# Sheared type IVa pilus preparations from hyper-piliated versus non-piliated Myxococcus xanthus mutants

Type IVa pili are surface filaments built mainly from the major pilin PilA; the ATPase PilB drives their extension and PilT drives retraction. Cells lacking PilT are hyper-piliated, whereas cells lacking both PilB and PilT assemble no pili. Pili were sheared from plate-grown cells of each mutant by vortexing, precipitated from the cell-free supernatant and analysed by label-free mass spectrometry, so the double mutant shows what co-purifies without pili.

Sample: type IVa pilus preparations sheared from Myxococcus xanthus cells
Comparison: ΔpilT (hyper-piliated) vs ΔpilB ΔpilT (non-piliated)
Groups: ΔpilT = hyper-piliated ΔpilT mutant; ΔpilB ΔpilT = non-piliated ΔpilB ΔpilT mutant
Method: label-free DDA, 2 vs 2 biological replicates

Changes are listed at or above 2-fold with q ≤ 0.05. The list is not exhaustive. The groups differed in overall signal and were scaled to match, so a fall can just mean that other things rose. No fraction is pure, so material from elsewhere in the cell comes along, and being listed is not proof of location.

Of 1062 proteins compared, 1 was higher and none lower in “ΔpilT” than in “ΔpilB ΔpilT”.

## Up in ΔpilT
pilA (Type IV major pilin protein PilA) [Q59589]: 100x, 2/2 agree, q=0.006.

PilA, the major pilin forming the pilus shaft, passes the threshold, rising about a hundredfold. Other proteins in these crude preparations are largely background from cell debris and surface material, and pilus components present at low copy number may not stand out against the abundant PilA; the study reports PilY1.3 and its associated minor pilins as part of the pilus.